## Uncharacterized protein (FUBP1) in Gallus gallus [A0A1L1RSJ8]

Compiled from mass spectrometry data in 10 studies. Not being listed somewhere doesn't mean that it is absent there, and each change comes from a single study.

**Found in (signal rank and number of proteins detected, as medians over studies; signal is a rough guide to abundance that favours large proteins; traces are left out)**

- bursa of Fabricius (Gallus gallus with Reticuloendotheliosis virus)	#110 of 5600 (1 study)
- midbrain	#220 of 5800 (1 study)
- brain	#230 of 6300 (1 study)
- chondrogenic micromass culture	#310 of 5900 (1 study)
- skeletal muscle	#260 of 1000 (1 study)
- DT40 cells	#630 of 5100 (2 studies, 240 to 1000)
- embryonic fibroblasts	#450 of 2300 (1 study)
- liver	#930 of 3300 (2 studies, 510 to 1300)

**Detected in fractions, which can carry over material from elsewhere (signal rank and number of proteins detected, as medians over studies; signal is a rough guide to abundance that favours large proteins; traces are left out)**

- DT40 cells, chromatin	#260 of 4200 (1 study)

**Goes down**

- chondrogenic micromass cultures from chicken embryonic limb bud chondroprogenitor cells | day 15 vs day 1 of chondrogenic culture | 3.8-fold (n=3)
- chondrogenic micromass cultures from chicken embryonic limb bud chondroprogenitor cells | day 6 vs day 1 of chondrogenic culture | 5.4-fold (n=3)

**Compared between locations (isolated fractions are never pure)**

- Gallus gallus embryo cells | migrasomes (collagen) vs cell body | 1.8-fold lower (n=3)
- Gallus gallus embryo cells | migrasomes (trypsin) vs cell body | 1.9-fold lower (n=2)